# Triticum aestivum CFC21_095310 Bifunctional inhibitor/plant lipid transfer protein/seed storage helical domain-containing protein

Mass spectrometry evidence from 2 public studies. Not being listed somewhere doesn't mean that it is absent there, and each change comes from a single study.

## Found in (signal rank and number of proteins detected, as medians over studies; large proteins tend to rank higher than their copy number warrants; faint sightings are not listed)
sourdough (microbial community with Triticum aestivum) [no. 48 of 2500 (1 study)]
wheat flour [no. 58 of 1900 (1 study)]
sourdough bread (microbial community with Triticum aestivum) [no. 78 of 1800 (1 study)]
yeast bread (Triticum aestivum with Saccharomyces cerevisiae) [no. 69 of 1400 (1 study)]

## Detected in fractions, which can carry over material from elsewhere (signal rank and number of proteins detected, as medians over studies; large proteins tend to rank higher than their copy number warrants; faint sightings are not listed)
grain, chloroform-methanol extract [no. 14 of 85 (1 study)]